prpsap1 Phosphoribosyl pyrophosphate synthase-associated protein 1, Danio rerio

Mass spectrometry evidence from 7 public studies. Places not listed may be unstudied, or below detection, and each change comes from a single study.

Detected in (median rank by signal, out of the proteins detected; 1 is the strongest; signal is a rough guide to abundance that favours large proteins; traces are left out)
* sperm: rank 1200 of 4700 (1 study)
* liver: rank 1400 of 5200 (1 study)
* PAC2 cells: rank 1700 of 6400 (1 study)
* larval trunk: rank 2500 of 5700 (1 study)
* embryo: rank 2900 of 7700 (1 study)
* atrium: rank 2900 of 5300 (1 study)
* ventricle: rank 3000 of 5000 (1 study)

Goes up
* whole eyes of adult zebrafish | bbs1 knockout vs wild type | 4.2-fold (n=4)